## Alpha-mannosidase (MAN2B2) in Macaca mulatta

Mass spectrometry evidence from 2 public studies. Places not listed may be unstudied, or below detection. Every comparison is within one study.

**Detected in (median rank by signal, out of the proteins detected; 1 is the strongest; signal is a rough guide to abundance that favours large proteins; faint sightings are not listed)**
spleen	no. 1900 of 6400 (1 study)
thymus	no. 2200 of 6800 (1 study)
aortic arch	no. 1900 of 4800 (1 study)
stomach	no. 2900 of 6600 (1 study)
pituitary gland	no. 3100 of 7200 (1 study)
cecum	no. 3300 of 6500 (1 study)
duodenum	no. 3200 of 5900 (1 study)
ileocecum	no. 3200 of 5300 (1 study)
adrenal gland	no. 3900 of 7100 (1 study)

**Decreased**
albumin-depleted amniotic fluid from pregnant rhesus macaques | gestation day 110 vs day 85 | 1.5-fold (n=7)
albumin-depleted amniotic fluid from pregnant rhesus macaques | gestation day 135 vs day 85 | 1.3-fold (n=7)